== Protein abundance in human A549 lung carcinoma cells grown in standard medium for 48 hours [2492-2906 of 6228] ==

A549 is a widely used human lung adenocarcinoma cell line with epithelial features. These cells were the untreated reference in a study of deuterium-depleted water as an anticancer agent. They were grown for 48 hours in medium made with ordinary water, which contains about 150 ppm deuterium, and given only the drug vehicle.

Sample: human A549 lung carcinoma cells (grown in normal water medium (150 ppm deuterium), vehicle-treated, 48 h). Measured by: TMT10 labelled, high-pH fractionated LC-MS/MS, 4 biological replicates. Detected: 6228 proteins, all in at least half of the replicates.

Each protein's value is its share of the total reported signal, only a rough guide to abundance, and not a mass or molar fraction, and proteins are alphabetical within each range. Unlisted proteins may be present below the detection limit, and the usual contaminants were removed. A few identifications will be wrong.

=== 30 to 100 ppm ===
- Iron-sulfur clusters transporter ABCB7, mitochondrial (ABCB7)
- Short/branched chain specific acyl-CoA dehydrogenase, mitochondrial (ACADSB)
- Acyl-coenzyme A thioesterase 13 (ACOT13)
- Malonate--CoA ligase ACSF3, mitochondrial (ACSF3)
- Actin-related protein 10 (ACTR10)
- Disintegrin and metalloproteinase domain-containing protein 17 (ADAM17)
- Afadin (AFDN)
- Acylglycerol kinase, mitochondrial (AGK)
- Axin interactor, dorsalization-associated protein (AIDA)
- Ferroptosis suppressor protein 1 (AIFM2)
- A-kinase anchor protein 8-like (AKAP8L)
- Aflatoxin B1 aldehyde reductase member 2 (AKR7A2)
- RNA demethylase ALKBH5 (ALKBH5)
- AP-1 complex subunit sigma-1A (AP1S1)
- Apolipoprotein L2 (APOL2)
- Amyloid-beta precursor protein (APP)
- DCC-interacting protein 13-beta (APPL2)
- Rho GTPase-activating protein 17 (ARHGAP17)
- Rho guanine nucleotide exchange factor 2 (ARHGEF2)
- ADP-ribosylation factor-like protein 2 (ARL2)
- ADP-ribosylation factor-like protein 6-interacting protein 1 (ARL6IP1)
- ADP-ribosylation factor-like protein 6-interacting protein 4 (ARL6IP4)
- Armadillo repeat-containing X-linked protein 3 (ARMCX3)
- Actin-related protein 2/3 complex subunit 5-like protein (ARPC5L)
- Tether containing UBX domain for GLUT4 (ASPSCR1)
- Outer mitochondrial transmembrane helix translocase (ATAD1)
- Copper transport protein ATOX1 (ATOX1)
- ATP synthase F(1) complex subunit epsilon, mitochondrial (ATP5F1E/ATP5F1EP2)
- ATP synthase F(0) complex subunit g, mitochondrial (ATP5MG)
- V-type proton ATPase subunit d 1 (ATP6V0D1)
- Attractin (ATRN)
- Cell death regulator Aven (AVEN)
- Tyrosine-protein kinase receptor UFO (AXL)
- Apoptosis regulator BAX (BAX)
- Breast cancer anti-estrogen resistance protein 1 (BCAR1)
- Branched-chain-amino-acid aminotransferase, mitochondrial (BCAT2)
- Bcl-2-like protein 13 (BCL2L13)
- Vesicle transport protein SEC20 (BNIP1)
- Golgi-resident adenosine 3',5'-bisphosphate 3'-phosphatase (BPNT2)
- Bromodomain-containing protein 3 (BRD3)
- Ribosome biogenesis protein BRX1 homolog (BRIX1)
- Bystin (BYSL)
- Ashwin (C2orf49)
- UPF0488 protein C8orf33 (C8orf33)
- Carbonic anhydrase 12 (CA12)
- Calmodulin-regulated spectrin-associated protein 1 (CAMSAP1)
- F-actin-uncapping protein LRRC16A (CARMIL1)
- Peripheral plasma membrane protein CASK (CASK)
- Coiled-coil domain-containing protein 9 (CCDC9)
- CD276 antigen (CD276)
- Membrane cofactor protein (CD46)
- Serine/threonine-protein kinase MRCK alpha (CDC42BPA)
- CDKN2A-interacting protein (CDKN2AIP)
- CCAAT/enhancer-binding protein beta (CEBPB)
- Ceramide synthase 2 (CERS2)
- Cilia- and flagella-associated protein 298 (CFAP298)
- Craniofacial development protein 1 (CFDP1)
- Coiled-coil-helix-coiled-coil-helix domain-containing protein 2 (CHCHD2/CHCHD2P9)
- Chromodomain-helicase-DNA-binding protein 8 (CHD8)
- Charged multivesicular body protein 1b (CHMP1B)
- Charged multivesicular body protein 5 (CHMP5)
- Charged multivesicular body protein 6 (CHMP6)
- Chromatin target of PRMT1 protein (CHTOP)
- Cytoskeleton-associated protein 2 (CKAP2)
- Cyclin-dependent kinases regulatory subunit 1 (CKS1B)
- Protein CMSS1 (CMSS1)
- Cytochrome c oxidase assembly factor 3 homolog, mitochondrial (COA3)
- Cytochrome c oxidase assembly factor 7 (COA7)
- Bifunctional coenzyme A synthase (COASY)
- Conserved oligomeric Golgi complex subunit 7 (COG7)
- Collagen alpha-2(V) chain (COL5A2)
- Coatomer subunit zeta-1 (COPZ1)
- Ubiquinone biosynthesis protein COQ9, mitochondrial (COQ9)
- Cytochrome c oxidase subunit 7A2-like, mitochondrial (COX7A2L)
- Copine-2 (CPNE2)
- Cysteine and glycine-rich protein 2 (CSRP2)
- Cystatin-B (CSTB)
- Cleavage stimulation factor subunit 2 (CSTF2)
- CTP synthase 2 (CTPS2)
- Procathepsin L (CTSL)
- Cathepsin Z (CTSZ)
- CWF19-like protein 1 (CWF19L1)
- Dynactin subunit 4 (DCTN4)
- D-dopachrome decarboxylase (DDT/DDTL)
- ATP-dependent DNA helicase DDX31 (DDX31)
- ATP-dependent RNA helicase DDX50 (DDX50)
- Dehydrogenase/reductase SDR family member 4 (DHRS4)
- Protein diaphanous homolog 2 (DIAPH2)
- DIS3-like exonuclease 2 (DIS3L2)
- Disks large homolog 5 (DLG5)
- Dynamin-binding protein (DNMBP)
- Aspartyl aminopeptidase (DNPEP)
- 5-hydroxymethyl-dUMP N-hydrolase (DNPH1)
- Developmentally-regulated GTP-binding protein 2 (DRG2)
- D-aminoacyl-tRNA deacylase 1 (DTD1)
- Protein ecdysoneless homolog (ECD)
- Endothelin-converting enzyme 1 (ECE1)
- Enoyl-CoA delta isomerase 1, mitochondrial (ECI1)
- Eukaryotic translation initiation factor 2D (EIF2D)
- Eukaryotic translation initiation factor 4E type 2 (EIF4E2)
- EARP and GARP complex-interacting protein 1 (EIPR1)
- Engulfment and cell motility protein 2 (ELMO2)
- ER membrane protein complex subunit 4 (EMC4)
- Endoplasmic reticulum membrane protein complex subunit 7 (EMC7)
- Ribosomal RNA small subunit methyltransferase NEP1 (EMG1)
- Gamma-enolase (ENO2)
- GTPase Era, mitochondrial (ERAL1)
- Endoplasmic reticulum aminopeptidase 1 (ERAP1)
- Endoplasmic reticulum lectin 1 (ERLEC1)
- Extended synaptotagmin-2 (ESYT2)
- Exosome complex component RRP45 (EXOSC9)
- Junctional adhesion molecule A (F11R)
- Acyl-CoA (8-3)-desaturase (FADS1)
- Fumarylacetoacetase (FAH)
- Oxaloacetate tautomerase FAHD1, mitochondrial (FAHD1)
- Protein FAM91A1 (FAM91A1)
- Protein FAM98B (FAM98B)
- FAST kinase domain-containing protein 5, mitochondrial (FASTKD5)
- Filamin-binding LIM protein 1 (FBLIM1)
- F-BAR domain only protein 2 (FCHO2)
- Fibroblast growth factor 2 (FGF2)
- Peptidyl-prolyl cis-trans isomerase FKBP2 (FKBP2)
- Peptidyl-prolyl cis-trans isomerase FKBP8 (FKBP8)
- FLYWCH family member 2 (FLYWCH2)
- Ketosamine-3-kinase (FN3KRP)
- Formin-binding protein 4 (FNBP4)
- Protein farnesyltransferase/geranylgeranyltransferase type-1 subunit alpha (FNTA)
- Gamma-aminobutyric acid receptor-associated protein (GABARAP)
- Cyclin-G-associated kinase (GAK)
- UDP-glucose 4-epimerase (GALE)
- Ganglioside-induced differentiation-associated protein 1 (GDAP1)
- Glutamine--fructose-6-phosphate aminotransferase [isomerizing] 2 (GFPT2)
- Geranylgeranyl pyrophosphate synthase (GGPS1)
- DNA replication complex GINS protein PSF1 (GINS1)
- Beta-galactosidase (GLB1)
- Glucosamine 6-phosphate N-acetyltransferase (GNPNAT1)
- Golgin subfamily A member 1 (GOLGA1)
- Gephyrin (GPHN)
- Glutathione peroxidase 1 (GPX1)
- Probable glutathione peroxidase 8 (GPX8)
- Protein Aster-A (GRAMD1A)
- Progranulin (GRN)
- Hepatitis A virus cellular receptor 1 (HAVCR1)
- Hepatoma-derived growth factor-related protein 3 (HDGFL3)
- E3 ubiquitin-protein ligase HERC2 (HERC2)
- Homogentisate 1,2-dioxygenase (HGD)
- 3-hydroxyisobutyrate dehydrogenase, mitochondrial (HIBADH)
- Histone PARylation factor 1 (HPF1)
- HCLS1-binding protein 3 (HS1BP3)
- Heat shock factor-binding protein 1 (HSBP1)
- Heat shock 70 kDa protein 12A (HSPA12A)
- Isocitrate dehydrogenase [NAD] subunit gamma, mitochondrial (IDH3G)
- Isopentenyl-diphosphate Delta-isomerase 1 (IDI1)
- Immunoglobulin superfamily member 3 (IGSF3)
- Inosine-5'-monophosphate dehydrogenase 1 (IMPDH1)
- Phosphatidylinositol 3,4,5-trisphosphate 5-phosphatase 2 (INPPL1)
- Integrator complex subunit 13 (INTS13)
- Integrator complex subunit 14 (INTS14)
- Integrator complex subunit 3 (INTS3)
- Integrator complex subunit 9 (INTS9)
- Importin-8 (IPO8)
- Interferon regulatory factor 2-binding protein 1 (IRF2BP1)
- Interferon regulatory factor 2-binding protein 2 (IRF2BP2)
- Interferon regulatory factor 3 (IRF3)
- Immunity-related GTPase family Q protein (IRGQ)
- Isochorismatase domain-containing protein 1 (ISOC1)
- Pre-mRNA-splicing factor ISY1 homolog (ISY1)
- E3 ubiquitin-protein ligase Itchy homolog (ITCH)
- Integrin alpha-5 (ITGA5)
- Tyrosine-protein kinase JAK1 (JAK1)
- Transcription factor JunB (JUNB)
- KN motif and ankyrin repeat domain-containing protein 2 (KANK2)
- Kinesin-like protein KIF14 (KIF14)
- Kinesin-like protein KIF1C (KIF1C)
- Kinesin light chain 4 (KLC4)
- Inner nuclear membrane protein Man1 (LEMD3)
- LIM domain-containing protein 1 (LIMD1)
- Lysophosphatidylcholine acyltransferase 1 (LPCAT1)
- Lanosterol synthase (LSS)
- Melanoma-associated antigen D1 (MAGED1)
- m-AAA protease-interacting protein 1, mitochondrial (MAIP1)
- Dual specificity mitogen-activated protein kinase kinase 3 (MAP2K3)
- MAP7 domain-containing protein 2 (MAP7D2)
- MAP7 domain-containing protein 3 (MAP7D3)
- Microtubule-associated protein RP/EB family member 2 (MAPRE2)
- Microtubule-associated protein RP/EB family member 3 (MAPRE3)
- Serine/threonine-protein kinase MARK2 (MARK2)
- Methyl-CpG-binding domain protein 3 (MBD3)
- eEF1A lysine and N-terminal methyltransferase (METTL13)
- Mitochondrial genome maintenance exonuclease 1 (MGME1)
- MICOS complex subunit MIC13 (MICOS13)
- Multiple inositol polyphosphate phosphatase 1 (MINPP1)
- DNA mismatch repair protein Mlh1 (MLH1)
- Mixed lineage kinase domain-like protein (MLKL)
- Multiple PDZ domain protein (MPDZ)
- M-phase phosphoprotein 6 (MPHOSPH6)
- Methylthioribose-1-phosphate isomerase (MRI1)
- rRNA methyltransferase 3, mitochondrial (MRM3)
- Large ribosomal subunit protein uL10m (MRPL10)
- Large ribosomal subunit protein uL13m (MRPL13)
- Large ribosomal subunit protein uL2m (MRPL2)
- Large ribosomal subunit protein uL22m (MRPL22)
- Large ribosomal subunit protein mL44 (MRPL44)
- Large ribosomal subunit protein uL29m (MRPL47)
- Large ribosomal subunit protein bL9m (MRPL9)
- Small ribosomal subunit protein bS16m (MRPS16)
- Small ribosomal subunit protein mS25 (MRPS25)
- Small ribosomal subunit protein mS26 (MRPS26)
- Large ribosomal subunit protein mL65 (MRPS30)
- Small ribosomal subunit protein mS34 (MRPS34)
- Small ribosomal subunit protein bS6m (MRPS6)
- Mitochondrial carrier homolog 2 (MTCH2)
- 5-formyltetrahydrofolate cyclo-ligase (MTHFS)
- Phosphatidylinositol-3,5-bisphosphate 3-phosphatase MTMR6 (MTMR6)
- Serine/threonine-protein kinase mTOR (MTOR)
- Microtubule-associated tumor suppressor 1 (MTUS1)
- Metaxin-1 (MTX1)
- Metaxin-2 (MTX2)
- Unconventional myosin-X (MYO10)
- Unconventional myosin-XVB (MYO15B)
- NBAS subunit of NRZ tethering complex (NBAS)
- Nuclear cap-binding protein subunit 2 (NCBP2)
- NADH dehydrogenase [ubiquinone] 1 alpha subcomplex subunit 12 (NDUFA12)
- NADH dehydrogenase [ubiquinone] 1 alpha subcomplex subunit 13 (NDUFA13)
- NADH dehydrogenase [ubiquinone] 1 alpha subcomplex subunit 8 (NDUFA8)
- NADH dehydrogenase [ubiquinone] 1 alpha subcomplex assembly factor 4 (NDUFAF4)
- Protein arginine methyltransferase NDUFAF7, mitochondrial (NDUFAF7)
- NADH dehydrogenase [ubiquinone] 1 beta subcomplex subunit 10 (NDUFB10)
- NADH dehydrogenase [ubiquinone] 1 beta subcomplex subunit 6 (NDUFB6)
- NADH dehydrogenase [ubiquinone] 1 subunit C2 (NDUFC2)
- NADH dehydrogenase [ubiquinone] iron-sulfur protein 5 (NDUFS5)
- NADH dehydrogenase [ubiquinone] iron-sulfur protein 7, mitochondrial (NDUFS7)
- NADH dehydrogenase [ubiquinone] iron-sulfur protein 8, mitochondrial (NDUFS8)
- E3 ubiquitin-protein ligase NEDD4 (NEDD4)
- Negative elongation factor B (NELFB)
- Nucleolus and neural progenitor protein (NEPRO)
- NFU1 iron-sulfur cluster scaffold homolog, mitochondrial (NFU1)
- NF-X1-type zinc finger protein NFXL1 (NFXL1)
- Neuroguidin (NGDN)
- Actin remodeling regulator NHS (NHS)
- Protein NipSnap homolog 2 (NIPSNAP2)
- 60S ribosomal export protein NMD3 (NMD3)
- Probable aminopeptidase NPEPL1 (NPEPL1)
- Pro-neuregulin-1, membrane-bound isoform (NRG1)
- Nuclear speckle splicing regulatory protein 1 (NSRP1)
- Cytosolic 5'-nucleotidase 3A (NT5C3A)
- Cancer-related nucleoside-triphosphatase (NTPCR)
- Diphosphoinositol polyphosphate phosphohydrolase 2 (NUDT4)
- ADP-ribose pyrophosphatase, mitochondrial (NUDT9)
- Numb-like protein (NUMBL)
- Nucleoporin NUP35 (NUP35)
- Nuclear transport factor 2 (NUTF2)
- Opioid growth factor receptor (OGFR)
- Origin recognition complex subunit 4 (ORC4)
- tRNA N6-adenosine threonylcarbamoyltransferase (OSGEP)
- Ubiquitin thioesterase otulin (OTULIN)
- Protein kinase C and casein kinase substrate in neurons protein 3 (PACSIN3)
- Beta-parvin (PARVB)
- Phosphoenolpyruvate carboxykinase [GTP], mitochondrial (PCK2)
- PCNA-associated factor (PCLAF)
- Programmed cell death protein 6 (PDCD6)
- PHD finger protein 3 (PHF3)
- Phosphatidylinositol 4-kinase type 2-alpha (PI4K2A)
- Phosphatidylinositol 4-phosphate 3-kinase C2 domain-containing subunit alpha (PIK3C2A)
- Peptidyl-prolyl cis-trans isomerase NIMA-interacting 1 (PIN1)
- 1-phosphatidylinositol 4,5-bisphosphate phosphodiesterase beta-3 (PLCB3)
- Serine/threonine-protein kinase PLK1 (PLK1)
- DNA polymerase delta subunit 2 (POLD2)
- DNA-directed RNA polymerases I and III subunit RPAC1 (POLR1C)
- DNA-directed RNA polymerases I, II, and III subunit RPABC1 (POLR2E)
- DNA-directed RNA polymerases I, II, and III subunit RPABC3 (POLR2H)
- Suppressor of SWI4 1 homolog (PPAN)
- Peptidyl-prolyl cis-trans isomerase E (PPIE)
- RING-type E3 ubiquitin-protein ligase PPIL2 (PPIL2)
- Peptidyl-prolyl cis-trans isomerase-like 3 (PPIL3)
- Serine/threonine-protein phosphatase PP1-alpha catalytic subunit (PPP1CA)
- Protein phosphatase 1 regulatory subunit 12C (PPP1R12C)
- Protein phosphatase 1 regulatory subunit 14A (PPP1R14A)
- Phostensin (PPP1R18)
- Protein phosphatase inhibitor 2 (PPP1R2/PPP1R2B)
- Proline-rich protein PRCC (PRCC)
- Guanine nucleotide-exchange factor SEC12 (PREB)
- DNA primase large subunit (PRIM2)
- Protein kinase C iota type (PRKCI)
- Mitochondrial ribonuclease P catalytic subunit (PRORP)
- Protein PRRC2B (PRRC2B)
- 26S proteasome non-ATPase regulatory subunit 10 (PSMD10)
- Proteasome inhibitor PI31 subunit (PSMF1)
- Phosphoserine phosphatase (PSPH)
- Parathymosin (PTMS)
- Protein tyrosine phosphatase type IVA 2 (PTP4A2)
- Pseudouridine-5'-phosphatase (PUDP)
- Pumilio homolog 2 (PUM2)
- Pseudouridylate synthase 1 homolog (PUS1)
- Poliovirus receptor (PVR)
- Pyrroline-5-carboxylate reductase 3 (PYCR3)
- KH domain-containing RNA-binding protein QKI (QKI)
- Transcriptional regulator QRICH1 (QRICH1)
- Rab11 family-interacting protein 1 (RAB11FIP1)
- Ras-related protein Rab-21 (RAB21)
- Ras-related protein Rab-3B (RAB3B)
- Rab GTPase-binding effector protein 2 (RABEP2)
- Geranylgeranyl transferase type-2 subunit alpha (RABGGTA)
- UV excision repair protein RAD23 homolog A (RAD23A)
- Retinoic acid-induced protein 1 (RAI1)
- Ras-related protein Rap-2b (RAP2B/RAP2A)
- RNA binding protein fox-1 homolog 2 (RBFOX2/RBFOX1)
- RNA-binding protein 12B (RBM12B)
- RNA-binding protein 42 (RBM42)
- RNA-binding protein 5 (RBM5)
- RNA-binding protein 7 (RBM7)
- Transcription factor p65 (RELA)
- Replication factor C subunit 3 (RFC3)
- Replication factor C subunit 5 (RFC5)
- Rho-related GTP-binding protein RhoC (RHOC)
- Ribonuclease H2 subunit B (RNASEH2B)
- E3 ubiquitin-protein ligase RNF114 (RNF114)
- Ribosome production factor 2 homolog (RPF2)
- Putative ribosomal protein eS26-like (RPS26P11/RPS26)
- Small ribosomal subunit protein uS14 (RPS29)
- Small ribosomal subunit protein eS4, Y isoform 1 (RPS4Y1)
- Ras-related protein R-Ras (RRAS)
- Ribonucleoside-diphosphate reductase subunit M2 B (RRM2B)
- Remodeling and spacing factor 1 (RSF1)
- Deoxynucleoside triphosphate triphosphohydrolase SAMHD1 (SAMHD1)
- Scavenger receptor class B member 1 (SCARB1)
- Saccharopine dehydrogenase-like oxidoreductase (SCCPDH)
- Protein SDA1 homolog (SDAD1)
- Syntenin-1 (SDCBP)
- Signal peptidase complex catalytic subunit SEC11A (SEC11A)
- Protein transport protein Sec24A (SEC24A)
- Protein transport protein Sec24D (SEC24D)
- SHC SH2 domain-binding protein 1 (SHCBP1)
- Monocarboxylate transporter 4 (SLC16A3)
- Mitochondrial dicarboxylate carrier (SLC25A10)
- Electrogenic aspartate/glutamate antiporter SLC25A12, mitochondrial (SLC25A12)
- Sulfate transporter (SLC26A2)
- Long-chain fatty acid transport protein 4 (SLC27A4)
- Cystine/glutamate transporter (SLC7A11)
- Pre-mRNA-splicing factor SLU7 (SLU7)
- Mothers against decapentaplegic homolog 4 (SMAD4)
- Sphingomyelin phosphodiesterase 4 (SMPD4)
- Protein-lysine N-trimethyltransferase SMYD5 (SMYD5)
- Small nuclear ribonucleoprotein F (SNRPF)
- Small nuclear ribonucleoprotein G (SNRPG/SNRPGP15)
- Sorting nexin-12 (SNX12)
- Spermatogenesis-associated protein 20 (SPATA20)
- Signal recognition particle 19 kDa protein (SRP19)
- Serine/arginine repetitive matrix protein 1 (SRRM1)
- Serine/arginine-rich splicing factor 4 (SRSF4)
- Translocon-associated protein subunit gamma (SSR3)
- Serine/threonine-protein kinase 10 (STK10)
- Serine/threonine-protein kinase 26 (STK26)
- Striatin-3 (STRN3)
- Striatin-4 (STRN4)
- Syntaxin-4 (STX4)
- Syntaxin-5 (STX5)
- SURP and G-patch domain-containing protein 2 (SUGP2)
- SUN domain-containing protein 1 (SUN1)
- Transforming acidic coiled-coil-containing protein 3 (TACC3)
- Tax1-binding protein 3 (TAX1BP3)
- TBC1 domain family member 13 (TBC1D13)
- TBC1 domain family member 4 (TBC1D4)
- TBC1 domain family member 9B (TBC1D9B)
- Transcription elongation factor A protein-like 4 (TCEAL4)
- Tudor domain-containing protein 7 (TDRD7)
- Probable tRNA(His) guanylyltransferase (THG1L)
- THO complex subunit 5 (THOC5)
- Protein timeless homolog (TIMELESS)
- Mitochondrial import inner membrane translocase subunit Tim10 (TIMM10)
- Mitochondrial import inner membrane translocase subunit Tim23 (TIMM23/TIMM23B)
- Complex I assembly factor TIMMDC1, mitochondrial (TIMMDC1)
- Thymidine kinase, cytosolic (TK1)
- Calcium load-activated calcium channel (TMCO1)
- TATA element modulatory factor (TMF1)
- Mitochondrial import receptor subunit TOM20 homolog (TOMM20)
- TOX high mobility group box family member 4 (TOX4)
- Trafficking protein particle complex subunit 12 (TRAPPC12)
- Transformation/transcription domain-associated protein (TRRAP)
- Tetraspanin-6 (TSPAN6)
- Testis-specific Y-encoded-like protein 1 (TSPYL1)
- Tetratricopeptide repeat protein 4 (TTC4)
- Tubulin--tyrosine ligase-like protein 12 (TTLL12)
- Titin (TTN)
- Tubulin gamma-1 chain (TUBG1/TUBG2)
- Gamma-tubulin complex component 2 (TUBGCP2)
- Thioredoxin domain-containing protein 12 (TXNDC12)
- Ubiquitin-conjugating enzyme E2 E2 (UBE2E2)
- Ubiquitin-conjugating enzyme E2 H (UBE2H)
- Ubiquitin-conjugating enzyme E2 L3 (UBE2L3)
- Ubiquitin-like protein 5 (UBL5)
- Ubiquitin carboxyl-terminal hydrolase isozyme L3 (UCHL3)
- Ubiquitin-fold modifier-conjugating enzyme 1 (UFC1)
- Regulator of nonsense transcripts 2 (UPF2)
- Cytochrome b-c1 complex subunit 6, mitochondrial (UQCRH/UQCRHL)
- Nucleolar pre-ribosomal-associated protein 1 (URB1)
- Unconventional prefoldin RPB5 interactor 1 (URI1)
- Something about silencing protein 10 (UTP3)
- Vesicle-associated membrane protein 3 (VAMP3)
- Guanine nucleotide exchange factor VAV2 (VAV2)
- Actin nucleation-promoting factor WASL (WASL)
- WD repeat and FYVE domain-containing protein 1 (WDFY1)
- WD repeat-containing protein 5 (WDR5)
- WD repeat-containing protein 74 (WDR74)
- E3 ubiquitin-protein ligase XIAP (XIAP)
- DNA repair protein complementing XP-C cells (XPC)
- Exportin-T (XPOT)
- Transcriptional coactivator YAP1 (YAP1)
- Tyrosine--tRNA ligase, mitochondrial (YARS2)
- Transcriptional repressor protein YY1 (YY1)
- Zinc finger C2HC domain-containing protein 1A (ZC2HC1A)
- Zinc finger CCHC domain-containing protein 3 (ZCCHC3)
- Zinc finger CCHC domain-containing protein 8 (ZCCHC8)
- Zinc finger matrin-type protein 2 (ZMAT2)
- NFX1-type zinc finger-containing protein 1 (ZNFX1)